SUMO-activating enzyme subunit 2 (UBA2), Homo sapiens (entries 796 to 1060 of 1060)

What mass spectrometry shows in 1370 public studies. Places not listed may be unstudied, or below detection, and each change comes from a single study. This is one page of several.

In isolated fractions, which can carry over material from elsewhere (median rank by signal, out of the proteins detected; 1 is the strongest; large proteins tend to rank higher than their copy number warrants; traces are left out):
- fibroblasts, cytosol (Homo sapiens with Murine respirovirus) | no. 180 of 5900 (1 study)
- fibroblasts, cytosol | no. 190 of 6100 (1 study)
- HEK293 cells, soluble fraction | no. 190 of 4300 (1 study)
- K562 cells, NP-40-soluble fraction | no. 220 of 5400 (1 study)
- MEG-01 cells, secretome | no. 180 of 2300 (1 study)
- Huh7 cells, cytoplasm | no. 340 of 5700 (1 study)
- Expi293F cells, extracellular vesicles | no. 240 of 2900 (1 study)
- HEK293F cells, cytosol | no. 250 of 2900 (1 study)
- HEK293F cells, cytoplasm | no. 400 of 5700 (1 study)
- OE21 cells, culture medium | no. 190 of 1200 (1 study)
- Huh7 cells, culture medium | no. 230 of 1400 (1 study)
- NCI-H2081 cells, culture medium | no. 240 of 1400 (1 study)
- DiFi cells, extracellular nanoparticles | no. 230 of 1300 (1 study)
- glioblastoma cells, culture medium | no. 310 of 2300 (2 studies, 190 to 440)
- LS1034 cells, culture medium | no. 490 of 5700 (1 study)
- HEK293 cells, culture medium | no. 280 of 1900 (2 studies, 250 to 320)
- HCT116 cells, cytoplasm | no. 360 of 3000 (2 studies, 280 to 430)
- MIA PaCa-2 cells, soluble fraction | no. 300 of 2000 (1 study)
- MCF7 cells, extracellular vesicles | no. 340 of 2600 (1 study)
- HCC4018 cells, culture medium | no. 260 of 1500 (1 study)
- HBEC34-KT cells, culture medium | no. 500 of 5000 (1 study)
- MHCC97L cells, extracellular vesicles | no. 270 of 1500 (1 study)
- BxPC-3 cells, culture medium | no. 370 of 2600 (1 study)
- SiHa cells, cytoplasm | no. 340 of 2200 (1 study)
- kidney organoids, cellular fraction | no. 490 of 4100 (1 study)
- PANC-1 cells, culture medium | no. 410 of 2800 (1 study)
- SW480 cells, culture medium | no. 470 of 3700 (2 studies, 390 to 550)
- U937 cells, culture medium | no. 360 of 2100 (1 study)
- colorectal cancer cell lines, culture medium | no. 510 of 4100 (1 study)
- brain microvascular endothelial cells, culture medium | no. 350 of 1700 (1 study)
- A549 cells, culture medium | no. 460 of 2900 (2 studies, 320 to 590)
- PC-3 cells, extracellular vesicles | no. 510 of 3600 (1 study)
- lung cancer cell lines, culture medium | no. 550 of 4100 (1 study)
- pancreatic cancer cell lines, culture medium | no. 550 of 4100 (1 study)
- MHCCLM3 cells, extracellular vesicles | no. 340 of 1500 (1 study)
- cancer-associated fibroblasts, culture medium | no. 580 of 4100 (1 study)
- brain microvessels, microvessels | no. 370 of 1600 (1 study)
- brain microvascular endothelial cells, extracellular vesicles | no. 500 of 2900 (1 study)
- COLO 205 cells, culture medium | no. 450 of 2200 (1 study)
- fetal cortex cerebroids, cellular CHAPS-soluble fraction | no. 490 of 2700 (1 study)
- LNCaP cells, extracellular vesicles | no. 600 of 3800 (1 study)
- THP-1 cells, culture medium | no. 440 of 2000 (1 study)
- fibroblasts, nucleus | no. 820 of 6600 (1 study)
- HNSCC cell lines, culture medium | no. 560 of 3000 (1 study)
- MDA-MB-231 cells, culture medium | no. 550 of 3000 (1 study)
- HCT116 cells, nucleus | no. 610 of 3500 (1 study)
- pancreatic ductal adenocarcinoma cells, secretome | no. 580 of 3100 (1 study)
- pancreatic cancer cells, culture medium | no. 380 of 1300 (1 study)
- MDS-L cells, nucleus | no. 520 of 2400 (1 study)
- SU-DHL-5 cells, chromatin | no. 620 of 3400 (1 study)
- pancreatic cancer cell lines, cell surface | no. 640 of 3600 (1 study)
- HEK293T cells, culture medium | no. 430 of 1600 (1 study)
- AMO-1 cells, cell surface | no. 540 of 2400 (2 studies, 340 to 740)
- HEK293T cells, REEP5-positive ER membrane vesicles | no. 680 of 3700 (1 study)
- BEAS-2B cells, cytoplasm | no. 700 of 3800 (1 study)
- kidney organoids, extracellular matrix | no. 670 of 3500 (1 study)
- KG-1a cells, SMA-resistant membranes | no. 590 of 2700 (1 study)
- MDA-MB-468 cells, culture medium | no. 570 of 2400 (1 study)
- HT-29 cells, culture medium | no. 530 of 2200 (1 study)
- HS-5 cells, culture medium | no. 510 of 1900 (1 study)
- 3D bone model, culture medium | no. 550 of 2300 (1 study)
- COLO 205 cells, extracellular vesicles | no. 540 of 2100 (1 study)
- SW480 cells, extracellular vesicles | no. 550 of 2000 (1 study)
- HEK293 cells, nucleoplasm | no. 740 of 3400 (1 study)
- HT-29 cells, extracellular vesicles | no. 620 of 2300 (1 study)
- fibroblasts, nucleus (Homo sapiens with Murine respirovirus) | no. 1100 of 6600 (1 study)
- Jurkat cells, extracellular vesicles | no. 840 of 4100 (2 studies, 500 to 1200)
- naive pluripotent stem cells, chromatin | no. 990 of 5600 (1 study)
- retina, lysis buffer extract | no. 900 of 4400 (1 study)
- MOLM-14 cells, extracellular vesicles | no. 750 of 2800 (1 study)
- T128 cells, cell surface | no. 750 of 2800 (1 study)
- engineered vascular tissue, soluble extract | no. 1300 of 8100 (1 study)
- HUVEC, culture medium | no. 800 of 3100 (1 study)
- IMR-90 cells, soluble fraction | no. 1200 of 7100 (1 study)
- MIA PaCa-2 cells, culture medium | no. 740 of 2600 (2 studies, 730 to 760)
- HEK293T cells, microsomes | no. 1200 of 6400 (1 study)
- fetal cortex cerebroids, soluble ECM fraction | no. 790 of 2800 (1 study)
- hippocampus, lysis buffer extract | no. 980 of 4300 (1 study)
- foreskin fibroblasts, cytoplasm | no. 1200 of 5900 (1 study)
- 16HBE14o- cells, microvesicles | no. 970 of 3800 (1 study)
- engineered vascular tissue, ECM-enriched extract (guanidine) | no. 1400 of 7800 (1 study)
- U2OS cells, nucleus | no. 870 of 3100 (1 study)
- MDA-MB-231 cells, cytosol | no. 1000 of 4200 (1 study)
- neuroblastoma xenograft, plasma membrane | no. 1000 of 4300 (1 study)
- iPSC-derived cortical neurons, insoluble fraction | no. 910 of 3200 (1 study)
- NBL-S cells, plasma membrane | no. 1100 of 4800 (1 study)
- BLaER1 cells, chromatin | no. 1200 of 4800 (1 study)
- ASC52telo cells, extracellular vesicles | no. 1100 of 3700 (1 study)
- nasal epithelial cells, mucus | no. 1100 of 4000 (1 study)
- vascular smooth muscle cells, extracellular vesicles | no. 1100 of 3900 (1 study)
- bronchial epithelial cells, mucus | no. 1200 of 4000 (1 study)
- A549 cells, early endosomes (Homo sapiens with Influenza A virus) | no. 1600 of 7400 (1 study)
- LAPC-4 cells, extracellular vesicles | no. 1400 of 5600 (1 study)
- NGP cells, plasma membrane | no. 1400 of 5500 (1 study)
- cerebral cortex, microvessels | no. 1500 of 6100 (1 study)
- retina, RIPA buffer extract | no. 1300 of 4600 (1 study)
- 16HBE14o- cells, microvesicles (Homo sapiens with Mycobacteroides abscessus) | no. 1300 of 4500 (1 study)
- angular gyrus, sarkosyl-insoluble fraction | no. 1900 of 7500 (1 study)
- IMR-90 cells, insoluble fraction | no. 2000 of 7300 (1 study)
- A549 cells, late endosomes (Homo sapiens with Influenza A virus) | no. 2000 of 7200 (1 study)

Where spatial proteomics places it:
- cytosol | U2OS cells, Flp-In 293 cells, HEK293 cells, SGBS adipocytes, THP-1 cells, iPSC-CMs, CFBE41o- cells, A549 cells

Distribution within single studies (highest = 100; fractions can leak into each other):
- liver sinusoidal endothelial cells 100, Kupffer cells 97, hepatic stellate cells 61, hepatocytes 15
- embryoid bodies 100, induced pluripotent stem cells 69, foreskin fibroblasts 51
- HT-29 cells 100, induced pluripotent stem cells 60, RKO cells 34
- embryoid bodies 100, embryonic stem cells 76, foreskin fibroblasts 48
- KG-1a cells 100, EOL-1 cells 97, UT-7 cells 87, MV4-11 cells 84, down to SD-1 cells 37
- A375 cells 100, RPMI-7951 cells 81, SK-MEL-1 cells 80, SH-4 cells 59, down to SK-MEL-3 cells 47
- COR-L24 cells 100, SU.86.86 cells 64, TT cells 53, KYSE-270 cells 13
- embryonic stem cells 100, 2102Ep cells 83, foreskin fibroblasts 42
- SNU-182 cells 100, HLF cells 97, PLC/PRF/5 cells 91, HLE cells 88, down to HuH-6 cells 38
- HPAC cells 100, Panc 10.05 cells 99, PANC-1 cells 74, MIA PaCa-2 cells 70, down to AsPC-1 cells 42
- SNU-182 cells 100, HLF cells 97, PLC/PRF/5 cells 92, HLE cells 88, down to Huh-6 cells 38
- NCI-H23 cells culture medium 100, NCI-H1975 cells culture medium 65, NCI-H1437 cells culture medium 46
- GIN28 cells membranes 100, GIN31 cells membranes 83, astrocytes membranes 78, GIN8 cells membranes 48
- PANC-1 cells 100, PANC-1 and stellate cell co-culture 68, pancreatic stellate cells 4
- PANC-1 cells 100, PANC-1 and stellate cell co-culture 91, pancreatic stellate cells 39
- KURAMOCHI cells 100, A2780 cells 68, OVSAHO cells 66, NIH:OVCAR-3 cells 55, down to SK-OV-3 cells 35
- gastric tumor tissue immune cells 100, gastric tumor stroma 51, gastric tumor tissue 44
- fractions of neural stem cells: cytosol 100, whole 89, nucleus 21
- MOLM-16 cells 100, K562 cells 62, NOMO-1 cells 47
- BT-549 cells 100, MCF10A cells 91, MDA-MB-231 cells 50
- fractions of HEK293T cells: whole 100, microsomes 53, SEC61b-positive ER membrane vesicles 27
- fractions of MDA-MB-231 cells: large extracellular vesicles 100, small extracellular vesicles 98, motile vesicles 24, blebbisomes 19

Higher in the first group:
- non-CKD early atherosclerosis vs healthy — CD14+ monocytes isolated from peripheral blood of adults — 1.7× (n=17)
- SARS-CoV-2 infection (24 h) vs mock — human Calu-3 cells — 1.5× (n=3)
- day 25 vs day 0 of differentiation — human cerebral organoids derived from stem cells — 1.3× (n=4)
- day 43 vs day 0 of differentiation — human cerebral organoids derived from stem cells — 1.5× (n=4)
- day 70 vs day 0 of differentiation — human cerebral organoids derived from stem cells — 1.6× (n=4)
- day 120 vs day 0 of differentiation — human cerebral organoids derived from stem cells — 1.6× (n=4)
- embryoid bodies vs iPSCs — embryoid bodies differentiated from human hi12 iPSCs vs human hi12 induced pluripotent stem cells — 1.4× (n=3)
- embryoid body differentiation vs undifferentiated stem cells — embryoid bodies differentiated from human H9 embryonic stem cells vs human H9 embryonic stem cells — 1.3× (n=3)
- invasive carcinoma vs FOXJ1-negative epithelium — laser-microdissected epithelial cells from human fallopian tube lesions and high-grade serous carcinoma — 1.5× (n=6)
- heat shock vs control — crude chromatin fraction of human HEK293 cells — 4.7× (n=3)
- heat shock followed by recovery vs control — crude chromatin fraction of human HEK293 cells — 4.3× (n=3)
- HNF4A DNA-binding domain deletion vs wild type, at day 9 — hepatic progenitor cells (day 9 of differentiation) derived from human embryonic stem cells — 1.6× (n=4)
- HNF4A DNA-binding domain deletion vs wild type, at day 16 — immature hepatocytes (day 16 of differentiation) derived from human embryonic stem cells — 1.9× (n=4)
- day 4 vs day 0 of neuronal differentiation — H9 human embryonic stem cells differentiating into induced neurons by NGN2 induction — 1.3× (n=2)
- day 6 vs day 0 of neuronal differentiation — H9 human embryonic stem cells differentiating into induced neurons by NGN2 induction — 1.4× (n=2)
- day 8 vs day 0 of neuronal differentiation — H9 human embryonic stem cells differentiating into induced neurons by NGN2 induction — 1.5× (n=2)
- day 10 vs day 0 of neuronal differentiation — H9 human embryonic stem cells differentiating into induced neurons by NGN2 induction — 1.4× (n=2)
- day 12 vs day 0 of neuronal differentiation — H9 human embryonic stem cells differentiating into induced neurons by NGN2 induction — 1.4× (n=2)
- iPSC 201B7 vs parental dermal fibroblasts — human induced pluripotent stem cells 201B7 vs human dermal fibroblasts HDF1388 in culture — 2.2× (n=3)
- JC polyomavirus infection (day 14) vs mock infection — small extracellular vesicles from the supernatant of human iPSC-derived astrocytes — 3.6× (n=4)
- JC polyomavirus infection (day 21) vs mock infection — small extracellular vesicles from the supernatant of human iPSC-derived astrocytes — 4.7× (n=4)
- JC polyomavirus infection (day 28) vs mock infection — small extracellular vesicles from the supernatant of human iPSC-derived astrocytes — 13× (n=4)
- hepatocellular carcinoma tumor vs adjacent non-tumor tissue — liver tissue from patients with hepatocellular carcinoma — 2.4× (n=124)
- lymphocyte-rich hepatocellular carcinoma vs adjacent normal tissue — formalin-fixed paraffin-embedded liver tissue from patients with hepatocellular carcinoma — 2.3× (n=13)
- severe alcohol-related hepatitis vs healthy liver — RIPA-soluble protein fraction of human liver tissue — 1.6× (n=11)
- alcohol-related cirrhosis vs healthy liver — RIPA-soluble protein fraction of human liver tissue — 2× (n=11)
- apalutamide-resistant vs parental — human LNCaP prostate cancer cells grown in 2D culture — 2.1× (n=3)
- bicalutamide-resistant vs parental — human LNCaP prostate cancer cells grown as 3D organoids in matrix — 1.8× (n=4)
- apalutamide-resistant vs parental — human LNCaP prostate cancer cells grown as 3D organoids in matrix — 1.6× (n=4)
- large cell neuroendocrine carcinoma vs adenocarcinoma — early-stage non-small cell lung cancer tumours — 1.5× (n=10)
- 100 nM crenolanib vs DMSO control — extracellular vesicles secreted by human MOLM-14 acute myeloid leukemia cells — 1.5× (n=3)
- 10 nM crenolanib plus 50 nM HPI-1 vs DMSO control — extracellular vesicles secreted by human MOLM-14 acute myeloid leukemia cells — 1.5× (n=3)
- DNMT3L knockout vs wild type — chromatin-enriched fraction of human H9 naive pluripotent stem cells — 1.6× (n=3)
- day 21 neural stem cells vs day 0 iPSCs — 3D neural stem cell spheroids derived from human SBAD2 iPSCs by neural induction vs human SBAD2 induced pluripotent stem cells — 1.8× (n=5)
- acinar cell carcinoma vs normal — formalin-fixed paraffin-embedded pancreas tissue from people — 2.5× (n=9)
- pancreatoblastoma vs normal — formalin-fixed paraffin-embedded pancreas tissue from people — 3.5× (n=9)
- pancreatic ductal adenocarcinoma vs normal — formalin-fixed paraffin-embedded pancreas tissue from people — 2.2× (n=9)
- 5 uM brequinar (7 days) vs DMSO — human PaTu-8902 pancreatic cancer cells — 2.5× (n=3)
- 500 nM decitabine vs untreated — human SKOV3-IP1 ovarian cancer cells — 1.5× (n=3)
- 4 days vs 0 min of differentiation — human pluripotent stem cells differentiating into cerebral organoids — 1.3× (n=4)
- 8 days vs 0 min of differentiation — human pluripotent stem cells differentiating into cerebral organoids — 1.3× (n=4)

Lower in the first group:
- 6 Gy irradiation (48 h) vs untreated, in PBRM1 knockout cells — human 1BR3-hTERT immortalized fibroblasts — 1.6× (n=2)
- 3D culture vs 2D adherent culture, control shGFP cells — human A673 Ewing sarcoma cells — 1.3× (n=3)
- osteogenic induction for 14 days vs growth medium (day 0), mock control cells — human ASC/TERT1 adipose-derived mesenchymal stem cells carrying an empty vector — 1.5× (n=3)
- osteogenic induction for 14 days vs growth medium (day 0), control shRNA cells — human ASC/TERT1 adipose-derived mesenchymal stem cells carrying a control shRNA vector — 1.6× (n=3)
- EBV infection (4 days) vs uninfected — primary B cells isolated from human peripheral blood and cultured — 1.5× (n=3)
- EBV infection (7 days) vs uninfected — primary B cells isolated from human peripheral blood and cultured — 1.6× (n=3)
- EBV infection (14 days) vs uninfected — primary B cells isolated from human peripheral blood and cultured — 1.7× (n=3)
- EBV infection (28 days) vs uninfected — primary B cells isolated from human peripheral blood and cultured — 1.8× (n=3)
- adipogenic differentiation (14 days) vs undifferentiated — human bone marrow-derived mesenchymal stromal cells expanded in culture — 3.3× (n=5)
- cortical organoids (BrainPhys medium) vs undifferentiated iPSCs — 10-week cortical organoids differentiated from human induced pluripotent stem cells vs human induced pluripotent stem cells (UCLiOO017-A-1 line) — 2.5× (n=3)
- STM METTL3 inhibitor vs DMSO — cultured human cells — 1.5× (n=4)
- leader vs follower subpopulation — conditioned medium of human H1299 leader subpopulation cells vs conditioned medium of human H1299 follower subpopulation cells — 2.1× (n=4)
- conversion into adipocyte-like cells vs non-converted fibroblasts — normal human dermal fibroblasts cultured in vitro — 1.6× (n=6)
- cPDS vs untreated — human HEK293T cells — 1.5× (n=5)
- serum-free substitute vs fetal bovine serum at seeding, 3 weeks culture — 3D spheroids of primary human hepatocytes — 1.5× (n=4)
- narciclasine (24 h) vs DMSO — human HMC3 microglial cells — 1.6× (n=3)
- Torin2 (24 h) vs DMSO — human HMC3 microglial cells — 1.9× (n=3)
- ionizing radiation-induced senescence vs proliferating cells — human hTERT RPE-1 retinal pigment epithelial cells — 2× (n=4)
- Ngn2-induced neurons (18 days) vs hiPSCs — human hiPSC-derived Ngn2-induced neurons vs human hiPSCs — 1.6× (n=2)
- ATG12 knockout vs wild type — day-12 induced neurons derived from human H9 embryonic stem cells — 1.6× (n=3)
- day 40 neurons vs undifferentiated iPSCs — human iPSC-derived NGN2-induced glial-free excitatory neurons (igNeurons) differentiated from iPSCs — 3.5× (n=3)
- day 60 vs day 5 of maturation, wild type — human iPSC-derived cardiomyocytes — 5.1× (n=3)
- day 60 vs day 5 of maturation, cTnC D65A mutant — human iPSC-derived cardiomyocytes — 3.8× (n=3)
- day 21 of neuronal differentiation vs undifferentiated iPSCs — human KOLF2.1J iPSCs differentiated into neurons in culture — 1.6× (n=5)
- day 28 of neuronal differentiation vs undifferentiated iPSCs — human KOLF2.1J iPSCs differentiated into neurons in culture — 1.8× (n=5)
- day 5 vs day 0 of doxycycline-induced NGN3 differentiation — human NGN3-inducible iPSC-derived neurons (NGN3m line) differentiated in culture — 1.9× (n=3)
- day 5 vs day 3 of doxycycline-induced NGN3 differentiation — human NGN3-inducible iPSC-derived neurons (NGN3m line) differentiated in culture — 2.4× (n=3)
- day 7 of differentiation vs day 0 iPSCs — human Ff-I01 iPSCs differentiated into hepatocyte-like cells in 2D culture — 1.4× (n=3)
- day 9 of differentiation vs day 0 iPSCs — human Ff-I01 iPSCs differentiated into hepatocyte-like cells in 2D culture — 1.7× (n=3)
- day 11 of differentiation vs day 0 iPSCs — human Ff-I01 iPSCs differentiated into hepatocyte-like cells in 2D culture — 2.4× (n=3)
- day 13 of differentiation vs day 0 iPSCs — human Ff-I01 iPSCs differentiated into hepatocyte-like cells in 2D culture — 3.4× (n=3); this study has 2 more such comparisons
- aortic valve stenosis vs mitral valve regurgitation — left ventricular myocardial tissue of human adults — 1.5× (n=17)
- hepatocellular carcinoma vs intrahepatic cholangiocarcinoma on normal liver — fresh-frozen tumour tissue from patients with liver or bile duct cancers — 4.2× (n=6)
- LNCaP prostate cancer cells vs benign RWPE-1 cells, both in MEM — human LNCaP prostate cancer cells vs human RWPE-1 benign prostate epithelial cells — 1.7× (n=3)
- palbociclib (7 days) vs DMSO, in serum-containing medium — human MDA-MB-231 breast cancer cells — 1.5× (n=2)
- palbociclib (7 days) vs DMSO, serum-free medium for the last 24 h — human MDA-MB-231 breast cancer cells — 1.4× (n=3)
- MDA-MB-231 triple-negative breast cancer cells vs non-tumorigenic MCF-10A cells — human MDA-MB-231 breast cancer cells vs human MCF-10A breast epithelial cells — 1.8× (n=9)
- radioresistant vs parental (radiosensitive) — human MDA-MB-231 triple-negative breast cancer cells — 1.6× (n=3)
- CPYPP (10 µM, 24 h) vs untreated — human MDA-MB-435 cells — 1.7× (n=2)
- formalin-fixed paraffin-embedded vs fresh frozen preservation — WHO grade I meningioma tumour tissue from patients — 1.7× (n=8)
- day 10 vs day 1 of differentiation, with IGF1 — primary human myotubes differentiated in culture from skeletal muscle myoblasts in serum-free medium — 1.9× (n=4)
- day 8 vs day 0 of neuronal induction, 2D culture — human ReNcell neural stem cells differentiated into neurons — 1.4× (n=2)
- day 18 vs day 0 of neuronal induction, 2D culture — human ReNcell neural stem cells differentiated into neurons — 1.6× (n=2)
- day 3 vs day 0 of neuronal induction, 3D culture — human ReNcell neural stem cells differentiated into neurons — 1.3× (n=2)
- day 8 vs day 0 of neuronal induction, 3D culture — human ReNcell neural stem cells differentiated into neurons — 1.6× (n=2)
- day 18 vs day 0 of neuronal induction, 3D culture — human ReNcell neural stem cells differentiated into neurons — 1.8× (n=2)
- retinoic acid in 10% FBS for 6 days vs undifferentiated — human SH-SY5Y neuroblastoma cells — 1.7× (n=3)
- oxaliplatin vs untreated, both with OGT knockdown — human SW620 colorectal cancer cells — 4.4× (n=3)
- SW620 vs SW480 cells — human SW620 colorectal adenocarcinoma cells vs human SW480 colorectal adenocarcinoma cells — 1.4× (n=3)
- TNF plus cycloheximide (4 h) vs before treatment — culture supernatant of human THP-1 cells — 3.4× (n=4)

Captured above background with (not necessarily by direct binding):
- BirA-ADAR1 p110 EAA mutant vs BirA-GFP, untreated — BioID proximity-labeling pull-downs from human Flp-In T-REx 293 cells — quantified only in p110 EAA untreated (n=3)
- PP1alpha pull-down vs GFP alone — Strep-Tactin pull-downs from human HEK293 Flp-In T-REx cells stably expressing Strep-HA tagged bait proteins — 3.4× (n=3)
- TurboID-CFTR WT pull-down vs non-transfected cells — streptavidin pull-downs of biotinylated proteins from human HEK293 cells — 2.4× (n=4)
- HA-CCDC127 pull-down vs mock, both in FAM136A knockout cells — anti-HA immunoprecipitates from human HEK293 Flp-In T-REx FAM136A knockout cells grown on glucose — quantified only in HA-CCDC127 (n=4)
- APEX2-lamin A fusion vs free APEX2 — streptavidin pull-downs of biotinylated proteins from live human HEK293T cells expressing APEX2 constructs — 2.1× (n=4)
- NUDT5-3xFlag pull-down vs untagged control pull-down — anti-FLAG pull-downs from human HEK293T cells — 2× (n=3, technical repeats)
- anti-SUMO2/3 IP vs control IgG IP, in wild-type cells — immunoprecipitates from human U2OS cells — 35× (n=3)
- anti-SUMO2/3 IP vs control IgG IP, in SENP3 knockout cells — immunoprecipitates from human U2OS cells — 23× (n=3)
- SUMO2/3 pull-down vs IgG control pull-down, vehicle-treated — RIME chromatin pull-downs from human VCaP cells — 42× (n=3)

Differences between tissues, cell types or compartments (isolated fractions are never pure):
- embryonal carcinoma cells vs foreskin fibroblasts — Homo sapiens — 2.1× higher (n=3)
- primary adipocytes vs stromal vascular fraction — Homo sapiens — 1.6× lower (n=7)
- immune-enriched vs tumor-enriched cellular neighborhood — archival FFPE triple-negative breast cancer tissue, laser-microdissected cellular neighborhoods — 1.6× lower (n=4)
- nucleus vs cytosol, resting cells — Homo sapiens CD4+ T cells — 3.7× lower (n=3)
- membrane/organelle fraction vs cytosol, resting cells — Homo sapiens CD4+ T cells — 2.1× lower (n=3)
- nucleus vs cytoplasm in mock-infected cells — Homo sapiens cultured cells — 4.5× lower (n=4)
- cultured fibroblasts vs cultured keratinocytes — Homo sapiens — 2.2× higher (n=5)
- embryonic stem cells vs foreskin fibroblasts — Homo sapiens — 2.4× higher (n=3)
- fibroblastic foci vs IPF alveoli — laser-capture microdissected formalin-fixed lung tissue from humans — 1.9× higher (n=12)
- foreskin fibroblasts vs H9 embryonic stem cells — Homo sapiens — 1.6× lower (n=3)
- foreskin fibroblasts vs HS980 embryonic stem cells — Homo sapiens — 1.5× lower (n=3)
- nuclear vs cytoplasmic fraction, mock-infected — Homo sapiens foreskin fibroblasts — 6.6× lower (n=3)
- nuclear fraction vs cytoplasmic fraction — Homo sapiens HEK293F cells — 5.4× lower (n=4)
- microsomes vs cell lysate — human HEK293T cells expressing cleavable epitope-tagged REEP5 — 1.4× lower (n=3)
- microsomes vs cell lysate — human HEK293T cells expressing cleavable epitope-tagged SEC61b — 2× lower (n=3)
- hepatic stellate cells vs hepatocytes — Homo sapiens — 3.9× higher (n=3)
- HepG2 cells vs PH5CH hepatocytes — Homo sapiens — 1.5× higher (n=3)
- HLE cells vs PH5CH hepatocytes — Homo sapiens — 1.7× higher (n=3)
- HT-29 cells vs iPSCs — Homo sapiens — 1.6× higher (n=3)
- neurites vs somata, wild-type ZNF804A — Homo sapiens iPSC-derived cortical neurons — 2× lower (n=5)
- 100,000 g pellet vs 10,000 g pellet — extracellular vesicles from conditioned medium of human Jurkat cells — 2.1× lower (n=3)
- KURAMOCHI vs OVSAHO cells — Homo sapiens — 1.5× higher (n=6)
- KURAMOCHI vs NIHOVCAR3 cells — Homo sapiens — 1.8× higher (n=6)
- KURAMOCHI vs CAOV3 cells — Homo sapiens — 2× higher (n=6)
- liver sinusoidal endothelial cells vs hepatocytes — Homo sapiens — 6.7× higher (n=3)
- low-density vs normal-density neutrophils, both from G-CSF-treated donors — Homo sapiens — 2× higher (n=6)
- MCF-7 vs HEK293 cells — Homo sapiens — 2.2× lower (n=3)
- MoVes vs small EVs — extracellular vesicles from human MDA-MB-231 breast cancer cells — 3.9× lower (n=3)
- monocytes vs CD8+ T cells — Homo sapiens — 1.8× lower (n=4)
- extracellular vesicle fraction vs soluble factor fraction — serum-free conditioned medium of human MRC5 lung fibroblasts — 3.2× lower (n=5)
- nucleus vs whole cell input — human neural stem cells — 4× lower (n=4)
- nucleus vs cytosol — human neural stem cells — 4.7× lower (n=4)
- islets vs exocrine tissue, non-pregnant — Homo sapiens — 1.5× higher (n=6)
- stroma vs tumor epithelium — Homo sapiens — 1.9× lower (n=15)
- RKO cells vs iPSCs — Homo sapiens — 1.8× lower (n=3)
- SCC-25 cells vs HSC-6 cells — Homo sapiens — 4.6× higher (n=3)
- small extracellular vesicles vs cell lysate — human SW480 colorectal cancer cells — quantified only in SW480 lysate (n=3)
- small membrane-bound remnants vs cell lysate — human SW480 colorectal cancer cells — 2.2× lower (n=3)

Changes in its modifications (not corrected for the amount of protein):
- K504 acetylation (Q9UBT2): HDAC3 knockout with catalytically inactive HDAC3 vs wild type — human HAP1 cells — 1.5× lower (n=3)
- K505 acetylation (Q9UBT2): HDAC3 knockout with catalytically inactive HDAC3 vs wild type — human HAP1 cells — 1.6× lower (n=3)
- K623 acetylation (Q9UBT2): KANSL2 knockout vs wild type — human JJN3 multiple myeloma cells — 1.3× higher (n=4)
- K65 acetylation (Q9UBT2): HDAC3 knockout with catalytically inactive HDAC3 vs wild type — human HAP1 cells — 1.3× lower (n=3)